**Proteins co-purifying with endogenously GFP-tagged LSD1 from human K562 cell nuclear extracts**

LSD1 (KDM1A) is a histone demethylase that removes methyl groups from histone H3 lysine 4. It works within the CoREST corepressor complex and is recruited to DNA by transcription factors carrying an N-terminal SNAG domain, such as GFI1B, which drives megakaryocyte and erythroid gene programs. In the chronic myeloid leukemia cell line K562, the endogenous LSD1 gene was fused at its C-terminus to GFP. Nuclear extracts were then captured on anti-GFP nanobody beads in the presence of ethidium bromide, which limits co-purification through DNA, and compared with the same capture from K562 cells lacking the tag.

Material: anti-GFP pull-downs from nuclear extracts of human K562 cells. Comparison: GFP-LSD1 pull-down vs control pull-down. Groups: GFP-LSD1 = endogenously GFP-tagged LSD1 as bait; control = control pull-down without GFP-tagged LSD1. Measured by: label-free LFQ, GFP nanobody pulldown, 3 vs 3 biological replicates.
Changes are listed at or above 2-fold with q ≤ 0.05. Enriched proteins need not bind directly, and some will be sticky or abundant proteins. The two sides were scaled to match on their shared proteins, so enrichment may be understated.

Of 1592 proteins compared, 81 were enriched.

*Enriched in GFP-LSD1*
{"symbol": "PHF21A", "accession": "Q96BD5", "protein": "PHD finger protein 21A", "fold change": "6000-fold"}
{"symbol": "RCOR3", "accession": "Q9P2K3", "protein": "REST corepressor 3", "fold change": "5700-fold"}
{"symbol": "HMG20A", "accession": "Q9NP66", "protein": "High mobility group protein 20A", "fold change": "3600-fold"}
{"symbol": "CTBP1", "accession": "Q13363", "protein": "C-terminal-binding protein 1", "fold change": "1900-fold"}
{"symbol": "GSE1", "accession": "Q14687", "protein": "Genetic suppressor element 1", "fold change": "1800-fold"}
{"symbol": "RCOR1", "accession": "Q9UKL0", "protein": "REST corepressor 1", "fold change": "1100-fold"}
{"symbol": "ZMYM2", "accession": "Q9UBW7", "protein": "Zinc finger MYM-type protein 2", "fold change": "850-fold"}
{"symbol": "KDM1A", "accession": "O60341", "protein": "Lysine-specific histone demethylase 1A", "fold change": "630-fold"}
{"symbol": "HMG20B", "accession": "Q9P0W2", "protein": "SWI/SNF-related matrix-associated actin-dependent regulator of chromatin subfamily E member 1-related", "fold change": "560-fold"}
{"symbol": "RREB1", "accession": "Q92766", "protein": "Ras-responsive element-binding protein 1", "fold change": "510-fold"}
{"symbol": "ZNF217", "accession": "O75362", "protein": "Zinc finger protein 217", "fold change": "380-fold"}
{"symbol": "HDAC2", "accession": "Q92769", "protein": "Histone deacetylase 2", "fold change": "250-fold"}
{"symbol": "HDAC1", "accession": "Q13547", "protein": "Histone deacetylase 1", "fold change": "200-fold"}
{"symbol": "ZMYM3", "accession": "Q14202", "protein": "Zinc finger MYM-type protein 3", "fold change": "120-fold"}
{"symbol": "HDAC3", "accession": "O15379", "protein": "Histone deacetylase 3", "fold change": "61-fold"}
{"symbol": "GFI1B", "accession": "Q5VTD9", "protein": "Zinc finger protein Gfi-1b", "fold change": "55-fold"}
{"symbol": "L3MBTL3", "accession": "Q96JM7", "protein": "Lethal(3)malignant brain tumor-like protein 3", "fold change": "50-fold"}
{"symbol": "NOL4L", "accession": "Q96MY1", "protein": "Nucleolar protein 4-like", "fold change": "46-fold"}
{"symbol": "DYNLL2", "accession": "Q96FJ2", "protein": "Dynein light chain 2, cytoplasmic", "fold change": "44-fold"}
{"symbol": "DYNLL1", "accession": "P63167", "protein": "Dynein light chain 1, cytoplasmic", "fold change": "18-fold"}
{"symbol": "FHL3", "accession": "Q13643", "protein": "Four and a half LIM domains protein 3", "fold change": "17-fold"}
{"symbol": "SFMBT1", "accession": "Q9UHJ3", "protein": "Scm-like with four MBT domains protein 1", "fold change": "15-fold"}
{"symbol": "UBQLN4", "accession": "Q9NRR5", "protein": "Ubiquilin-4", "fold change": "14-fold"}
{"symbol": "RLF", "accession": "Q13129", "protein": "Zinc finger protein Rlf", "fold change": "14-fold"}
{"symbol": "SNRPA1", "accession": "P09661", "protein": "U2 small nuclear ribonucleoprotein A'", "fold change": "11-fold"}
{"symbol": "SAMD1", "accession": "Q6SPF0", "protein": "Sterile alpha motif domain-containing protein 1", "fold change": "9.1-fold"}
{"symbol": "CBFA2T3", "accession": "O75081", "protein": "Protein CBFA2T3", "fold change": "8.8-fold"}
{"symbol": "LMO2", "accession": "P25791", "protein": "Rhombotin-2", "fold change": "8.3-fold"}
{"symbol": "CBFA2T2", "accession": "O43439", "protein": "Protein CBFA2T2", "fold change": "7.8-fold"}
{"symbol": "ADNP", "accession": "Q9H2P0", "protein": "Activity-dependent neuroprotector homeobox protein", "fold change": "7.7-fold"}
{"symbol": "HSPA5", "accession": "P11021", "protein": "Endoplasmic reticulum chaperone BiP", "fold change": "7.2-fold"}
{"symbol": "LDB1", "accession": "Q86U70", "protein": "LIM domain-binding protein 1", "fold change": "7.2-fold"}
{"symbol": "PRDM2", "accession": "Q13029", "protein": "PR domain zinc finger protein 2", "fold change": "6.2-fold"}
{"symbol": "TCF12", "accession": "Q99081", "protein": "Transcription factor 12", "fold change": "6.2-fold"}
{"symbol": "PRAME", "accession": "P78395", "protein": "Melanoma antigen preferentially expressed in tumors", "fold change": "5.5-fold"}
{"symbol": "TIMM13", "accession": "Q9Y5L4", "protein": "Mitochondrial import inner membrane translocase subunit Tim13", "fold change": "4.9-fold"}
{"symbol": "SSBP3", "accession": "Q9BWW4", "protein": "Single-stranded DNA-binding protein 3", "fold change": "4.7-fold"}
{"symbol": "CASP8AP2", "accession": "Q9UKL3", "protein": "CASP8-associated protein 2", "fold change": "4.7-fold"}
{"symbol": "ZNF687", "accession": "Q8N1G0", "protein": "Zinc finger protein 687", "fold change": "4.7-fold"}
{"symbol": "HSPA8", "accession": "P11142", "protein": "Heat shock cognate 71 kDa protein", "fold change": "4.6-fold"}
{"symbol": "TAL1", "accession": "P17542", "protein": "T-cell acute lymphocytic leukemia protein 1", "fold change": "4.5-fold"}
{"symbol": "ZMYND8", "accession": "Q9ULU4", "protein": "MYND-type zinc finger-containing chromatin reader ZMYND8", "fold change": "4.4-fold"}
{"symbol": "TCF3", "accession": "P15923", "protein": "Transcription factor E2-alpha", "fold change": "4.3-fold"}
{"symbol": "ELOC", "accession": "Q15369", "protein": "Elongin-C", "fold change": "4-fold"}
{"symbol": "GTF2I", "accession": "P78347", "protein": "General transcription factor II-I", "fold change": "4-fold"}
{"symbol": "DNAJA2", "accession": "O60884", "protein": "DnaJ homolog subfamily A member 2", "fold change": "3.8-fold"}
{"symbol": "DNAJA1", "accession": "P31689", "protein": "DnaJ homolog subfamily A member 1", "fold change": "3.7-fold"}
{"symbol": "ELOB", "accession": "Q15370", "protein": "Elongin-B", "fold change": "3.7-fold"}
{"symbol": "ZNF592", "accession": "Q92610", "protein": "Zinc finger protein 592", "fold change": "3.6-fold"}
{"symbol": "PTBP3", "accession": "O95758", "protein": "Polypyrimidine tract-binding protein 3", "fold change": "3.5-fold"}
{"symbol": "BAG2", "accession": "O95816", "protein": "BAG family molecular chaperone regulator 2", "fold change": "3.4-fold"}
{"symbol": "RBM14", "accession": "Q96PK6", "protein": "RNA-binding protein 14", "fold change": "3.4-fold"}
{"symbol": "FOXP4", "accession": "Q8IVH2", "protein": "Forkhead box protein P4", "fold change": "3.3-fold"}
{"symbol": "ZMYM4", "accession": "Q5VZL5", "protein": "Zinc finger MYM-type protein 4", "fold change": "3.3-fold"}
{"symbol": "MYC", "accession": "P01106", "protein": "Myc proto-oncogene protein", "fold change": "3.2-fold"}
{"symbol": "TCF4", "accession": "P15884", "protein": "Transcription factor 4", "fold change": "3.1-fold"}
{"symbol": "DNAJB6", "accession": "O75190", "protein": "DnaJ homolog subfamily B member 6", "fold change": "3-fold"}
{"symbol": "CBX3", "accession": "Q13185", "protein": "Chromobox protein homolog 3", "fold change": "3-fold"}
{"symbol": "DNAJA3", "accession": "Q96EY1", "protein": "DnaJ homolog subfamily A member 3, mitochondrial", "fold change": "3-fold"}
{"symbol": "RUNX1", "accession": "Q01196", "protein": "Runt-related transcription factor 1", "fold change": "2.8-fold"}
{"symbol": "GTF2IRD1", "accession": "Q9UHL9", "protein": "General transcription factor II-I repeat domain-containing protein 1", "fold change": "2.6-fold"}
{"symbol": "FOXP1", "accession": "Q9H334", "protein": "Forkhead box protein P1", "fold change": "2.5-fold"}
{"symbol": "SLC25A6", "accession": "P12236", "protein": "ADP/ATP translocase 3", "fold change": "2.5-fold"}
{"symbol": "TUBB8", "accession": "Q3ZCM7", "protein": "Tubulin beta-8 chain", "fold change": "2.5-fold"}
{"symbol": "TTF1", "accession": "Q15361", "protein": "Transcription termination factor 1", "fold change": "2.4-fold"}
{"symbol": "AKAP8L", "accession": "Q9ULX6", "protein": "A-kinase anchor protein 8-like", "fold change": "2.4-fold"}
{"symbol": "NUP160", "accession": "Q12769", "protein": "Nuclear pore complex protein Nup160", "fold change": "2.4-fold"}
{"symbol": "TSG101", "accession": "Q99816", "protein": "Tumor susceptibility gene 101 protein", "fold change": "2.3-fold"}
{"symbol": "QSER1", "accession": "Q2KHR3", "protein": "Glutamine and serine-rich protein 1", "fold change": "2.3-fold"}
{"symbol": "VPS28", "accession": "Q9UK41", "protein": "Vacuolar protein sorting-associated protein 28 homolog", "fold change": "2.1-fold"}
{"symbol": "ID1", "accession": "P41134", "protein": "DNA-binding protein inhibitor ID-1", "fold change": "2-fold"}
{"symbol": "CSNK2B", "accession": "P67870", "protein": "Casein kinase II subunit beta", "fold change": "2-fold"}

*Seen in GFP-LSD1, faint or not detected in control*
{"gene name": "RCOR2", "protein id": "Q8IZ40", "protein name": "REST corepressor 2", "replicates detected": "3/3"}
{"gene name": "SNAI1", "protein id": "O95863", "protein name": "Zinc finger protein SNAI1", "replicates detected": "3/3"}
{"gene name": "IQGAP1", "protein id": "P46940", "protein name": "Ras GTPase-activating-like protein IQGAP1", "replicates detected": "3/3"}
{"gene name": "ZNF174", "protein id": "Q15697", "protein name": "Zinc finger protein 174", "replicates detected": "3/3"}
{"gene name": "ANP32A/ANP32CP", "protein id": "P39687", "protein name": "Acidic leucine-rich nuclear phosphoprotein 32 family member A", "replicates detected": "3/3"}
{"gene name": "HMBS", "protein id": "P08397", "protein name": "Porphobilinogen deaminase", "replicates detected": "3/3"}
{"gene name": "TAF1D", "protein id": "Q9H5J8", "protein name": "TATA box-binding protein-associated factor RNA polymerase I subunit D", "replicates detected": "3/3"}
{"gene name": "CDK2AP1/CDK2AP2", "protein id": "O14519", "protein name": "Cyclin-dependent kinase 2-associated protein 1", "replicates detected": "3/3"}
{"gene name": "SFMBT2", "protein id": "Q5VUG0", "protein name": "Scm-like with four MBT domains protein 2", "replicates detected": "3/3"}

The most enriched partners are core CoREST subunits (RCOR1, RCOR3, HDAC1, HDAC2, PHF21A, HMG20A, HMG20B) together with members of the CtBP-containing corepressor complex (CTBP1, ZNF217, ZMYM2, ZMYM3, RREB1). The SNAG-domain transcription factors GFI1B and SNAI1 also co-purify, SNAI1 being detected only with the tagged bait, as does the GFI1B partner CBFA2T3. Enrichment in a pull-down reflects association with the bait, direct or through other complex members, and says nothing about how abundant a protein is in the cell.